PE 20:0_22:6

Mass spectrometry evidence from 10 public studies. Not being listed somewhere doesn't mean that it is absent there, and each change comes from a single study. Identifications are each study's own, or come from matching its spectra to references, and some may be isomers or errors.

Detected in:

liver (Mus musculus)	4 studies
heart (Mus musculus)	2 studies
basal ganglia (Mus musculus)	2 studies
cerebellum (Mus musculus)	2 studies
cerebral cortex (Mus musculus)	2 studies
hippocampus (Mus musculus)	2 studies
hypothalamus (Mus musculus)	2 studies
medulla (Mus musculus)	2 studies
midbrain (Mus musculus)	2 studies
olfactory bulb (Mus musculus)	2 studies
pons (Mus musculus)	2 studies
thalamus (Mus musculus)	2 studies
skeletal muscle (Danio rerio)	1 study
brown adipose tissue (Mus musculus)	1 study
eye (Mus musculus)	1 study
kidney (Mus musculus)	1 study
skeletal muscle (Mus musculus)	1 study
liver tumor (Mus musculus)	1 study

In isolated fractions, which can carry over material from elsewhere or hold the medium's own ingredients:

heart, mitochondria (Mus musculus)	1 study
skeletal muscle, mitochondria (Mus musculus)	1 study

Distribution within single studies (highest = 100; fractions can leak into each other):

Mus musculus: medulla 100, midbrain 95, pons 93, thalamus 79, down to hippocampus 35

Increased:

cerebral cortex of male and female C57BL/6NCrl mice | 16 weeks vs 3 weeks old | 1.7x (n=16)

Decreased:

liver of 8-10 week old male C57BL/6J mice | Fads2 knockout vs wild type | 3x (n=3)
liver tumors of male Alb-Cre mice aged 18 months vs livers of male Alb-Cre mice aged 18 months | SART1 knockout liver tumors vs wild type liver, at 18 months | 5.1x (n=3)

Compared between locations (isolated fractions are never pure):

brain regions of 92-week-old wild-type C57BL/6N mice | cerebellum vs cerebral cortex | 1.7x higher (n=16)